Drosophila melanogaster Centrosomin (cnn) [P54623]

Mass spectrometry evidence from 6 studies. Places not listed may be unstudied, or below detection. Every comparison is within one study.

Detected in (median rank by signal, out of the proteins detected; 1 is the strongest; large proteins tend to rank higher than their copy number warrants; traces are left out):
  preblastoderm embryo extract	no. 530 of 2500 (1 study)
  prepupa	no. 1100 of 6900 (1 study)
  larva	no. 1500 of 5000 (1 study)
  S2R+ cells	no. 1600 of 4200 (1 study)
  embryo	no. 1000 of 1600 (1 study)
  testis	no. 3900 of 5700 (1 study)

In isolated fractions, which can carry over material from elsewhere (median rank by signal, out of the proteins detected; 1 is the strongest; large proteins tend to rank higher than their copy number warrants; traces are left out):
  embryo, nucleus	no. 710 of 3600 (1 study)